PA3846 (Isochorismatase-like domain-containing protein), Pseudomonas aeruginosa [Q9HXG0]

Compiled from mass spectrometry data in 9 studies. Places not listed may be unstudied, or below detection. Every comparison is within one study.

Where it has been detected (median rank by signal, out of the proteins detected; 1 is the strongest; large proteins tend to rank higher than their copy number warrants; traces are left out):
  cultured cells; rank 990 of 3300 (7 studies, 900 to 2400)
  cultured cells (Pseudomonas aeruginosa with Pseudomonas phage WCHPA-P1); rank 1600 of 3400 (1 study)
  cultured cells (Pseudomonas aeruginosa with Pseudomonas phage phiKZ); rank 1800 of 3000 (2 studies, 1500 to 2200)

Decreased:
  Pseudomonas aeruginosa clinical isolate LESB58 grown in cation-adjusted Mueller-Hinton broth | piperacillin (4 h) vs untreated 4 h control | 1.5x (n=4)
  Pseudomonas aeruginosa cultured in LB medium to early stationary phase | oxaborole-resistant mutant 10 vs wild type | 1.5x (n=4)
  Pseudomonas aeruginosa cultured in LB medium to early stationary phase | oxaborole-resistant mutant 11 vs wild type | 1.7x (n=4)